**Candida albicans ASR2, Asr2p**

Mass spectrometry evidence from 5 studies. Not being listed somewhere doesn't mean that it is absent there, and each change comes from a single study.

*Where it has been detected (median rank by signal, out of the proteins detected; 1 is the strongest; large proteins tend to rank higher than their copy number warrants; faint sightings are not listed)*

• cultured cells  no. 980 of 3600 (3 studies, 270 to 1700)
• bone marrow-derived macrophages (Mus musculus with Candida albicans)  no. 1800 of 9300 (1 study)

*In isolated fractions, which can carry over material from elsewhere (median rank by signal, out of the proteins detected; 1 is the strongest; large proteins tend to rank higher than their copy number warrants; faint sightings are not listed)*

• cultured cells, mitochondria  no. 90 of 2000 (1 study)

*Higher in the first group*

• Candida albicans cells; gid5 deletion vs wild type: 3.6-fold (n=3)
• Candida albicans cells; gid4 deletion vs wild type, before copper stress: 2.7-fold (n=3)
• Candida albicans cells; gid4 deletion vs wild type, 15 min copper stress: 2.2-fold (n=3)
• Candida albicans cells; gid4 deletion vs wild type, 60 min copper stress: 2-fold (n=2)

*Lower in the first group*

• Candida albicans SC5314 cells; YNB-NAG vs YNB minimal medium: 3.9-fold (n=4)
• Candida albicans SC5314 cells; Lee medium vs YNB minimal medium: 2.4-fold (n=4)
• Candida albicans SC5314 cells; Spider medium vs YNB minimal medium: 6.2-fold (n=4)

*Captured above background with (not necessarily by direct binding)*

• anti-HA pull-downs from Candida albicans cells; HA-Gid4 pull-down vs control strain, before copper stress: 2.8-fold (n=3)